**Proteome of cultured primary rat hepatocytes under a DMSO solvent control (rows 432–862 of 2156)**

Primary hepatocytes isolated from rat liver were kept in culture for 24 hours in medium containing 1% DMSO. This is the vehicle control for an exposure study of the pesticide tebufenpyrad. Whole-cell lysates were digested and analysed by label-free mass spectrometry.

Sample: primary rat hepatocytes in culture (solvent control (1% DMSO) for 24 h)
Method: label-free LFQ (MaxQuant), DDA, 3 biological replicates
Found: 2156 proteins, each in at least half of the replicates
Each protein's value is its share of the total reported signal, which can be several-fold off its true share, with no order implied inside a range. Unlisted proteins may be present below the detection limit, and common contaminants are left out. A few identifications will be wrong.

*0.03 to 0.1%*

A0A0G2JUZ5
A1i3
Abat
Abcd3
Aco1
Acot2
Acox3
Acp6
Acss3
Actn4
Acy1a
Adh4
Afmid
Agmat
Aifm1
Ak4
Aldh1b1
Aldoa
Anxa4
Asgr1
Bbox1
Bhmt2
Bphl
Bsg
Carhsp1
Cct2
Cct3
Cct6a
Cct7
Cct8
Cltc
Cmbl
Cmpk1
Cnpy2
Copz1
Cpt2
Cs
Ctbp1
Ctnnb1
Ctsc
Cyp27a1
Cyp4a14
Dbt
Dhrs4
Dlat
Dynll2
Ech1
Echdc3
Eef1d
Eif1
Eif4a2
Entpd5
Erp29
Erp44
Ethe1
Fahd1
Fmo1
Fmo5
Gamt
Ganab
Gcdh
Gchfr
Gclm
Gdi2
Glo1
Glyat
Gsr
Gstm7
Gsto1
H2ac18
Hdhd3
Hint2
Hist1h2bk
Hmgb1
Hmox1
Hnrnpk
Hprt1
Hsd17b13
Hsd17b2
Hsd3b5
Iqgap2
Katnal2
Kynu
Lactb
Lman1
LOC683884
Lonp1
Manf
Maoa
Marc1
Me1
Mt-co1
Mt-nd5
Mtarc2
Mthfd1
Mtpn
Myl6
Naca
Nadk2
Ncl
Ndrg2
Ndufa10
Ndufa13
Ndufa5
Ndufa6
Ndufa9
Ndufb10
Ndufb5
Ndufs1
Ndufs2
Ndufs3
Ndufs4
Ndufs7
Ndufs8
Ndufv1
Nit1
Nnt
Nudc
P16391, RT1 class I histocompatibility antigen, AA alpha chain
Pabpc1
Parp3
Pbld
Pccb
Pdha1l1
Pdhb
Pdia5
Pemt
Por
Prdx2
Prkcsh
Psap
Psma1
Psma4
Psma6
Psmb2
Psmd1
Psmd13
Ptges3
Q63010, Liver carboxylesterase B-1
Rbm25
Rbp1
Rdx
Reep6
Rlc-a
Rpl19
Rpl27a
Rpl31
Rpl35a
Rpl36
Rpl38
Rpl8
Rps17
Rps19
Rps26
Rps27a/Ubc/Ubb/…
Rtraf
Sar1b
Sdhc
Set
Slc25a11
Slc25a15
Slc27a2
Snd1
Srd5a1
Ssr3
Sucla2
Sult2a1
Surf4
Taldo1
Tcp1
Tecr
Timm13
Timm8a
Tmed2
Tmed7
Tmem205
Tpd52l2
Tubb5
Tufm
Ugt1a5
Ugt1a6
Ugt2b34l1
Urad
Vkorc1
Ywhab

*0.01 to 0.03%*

A0A0G2K950
Aars1
Aass
Abhd2
Acad10
Acad11
Acadsb
Acat2
Acsf2
Acsl5
Actr3
Adhfe1
Adsl
Afg3l2
Agxt2
Aimp1
Amdhd1
Amt
Anp32a
Anp32b
Ap1b1
Api5
Apmap
Aprt
Arf4
Arpc4
As3mt
Atic
Atl2
Atl3
Atp1a1
Atp2a2
Auh
Bcap31
Btf3
C5h9orf152
Cacybp
Calu
Cap1
Cbs
Cd81
Cdc42
Ces2e
Cluh
Cnbp
Cndp2
Coq3
Coq9
Cpq
Cpt1a
Ctsb
Cyp4a2
Cyp4f1
Cyp51a1
Dad1
Ddah1
Ddi2
Ddx3y
Decr2
Dhcr24
Dhcr7
Dhfr
Dnajc3
Dpp4
Dync1h1
Ebp
Eif2s3
Eif3b
Eif3i
Epb41
Eprs1
Faah
Fam162a
Fetub
Fkbp4
Fn1
Galk1
Gc
Ggct
Glrx
Glrx3
Glyctk
Gnai3
Gnb2
Gne
Gnpnat1
Got1
Gpd1l
Grpel1
Gstm4
Gstt3
H1-4
H4c2
H6pd
Hacd3
Hdlbp
Hnrnpa2b1
Hnrnpa3
Hnrnpab
Hnrnpf
Hp
Hsd17b11
Hsd17b12
Hsd17b6
Hspa4
Hyi
Hyou1
Idh3a
Isg15
Isoc2
Itpa
Kmo
Kpnb1
Lamp2
Letm1
Lhpp
Lman2
LOC501282
Lrpprc
Lta4h
Lypla1
Mccc2
Mcee
Mgst2
Mlec
Mt-nd4
Mt2
Mvp
Myh14
Nans
Nars1
Ndufa1
Ndufa11
Ndufa12
Ndufa2
Ndufb1
Ndufb11
Ndufb3l1
Ndufb4
Ndufb7
Ndufb9
Ndufc2
Ndufs5
Ndufs6
Ndufv2
Ndufv3
Nherf1
Nme1
Npm1
Nqo1
Nucb2
Ogdh
Orm1
Ostc
Otub1
Pcbd1
Pcbp2
Pcca
Pcnx1
Pcyox1
Pcyt2
Pdlim1
Pgls
Phyh
Pigr
Pik3r1
Pls3
Pm20d1
Ppa2
Ppif
Ppp2r1a
Psma2
Psma3
Psma5
Psma7
Psmb1
Psmb3
Psmb7
Psmc1
Psmc6
Psmd14
Psmd2
Psmd4
Psmd7
Ptbp1
Q5U2Q3, Ester hydrolase C11orf54 homolog
Qprt
Rab11a
Rab7a
Rad23b
Rdh16
Retsat
Rhoa
Rnh1
Rpl36a
Rpl37a
Rps14
Rps27l/Rps27
Rps29
Rrbp1
S100a11
Sccpdh
Sdhd
Sec13
Sec14l2
Sec22b
Sec23a
Serpina1
Shpk
Slc16a1
Slc25a22
Slc37a4
Slc38a4
Slco1a4
Spcs2
Spr
Sqor
Srsf2
Ssr2
St13
Stip1
Stt3b
Suox
Tars1
Tbca
Tgm2
Tmed5
Tomm40
Tpm3
Trap1
Ttpa
Txn2
Txndc17
Txnl1
Txnrd1
Uba1
Ube2d3/Ube2d2
Ube2n
Uggt1
Ugt2a3
Vars1
Vat1
Vtn
Wdr1
Ywhah
Ywhaq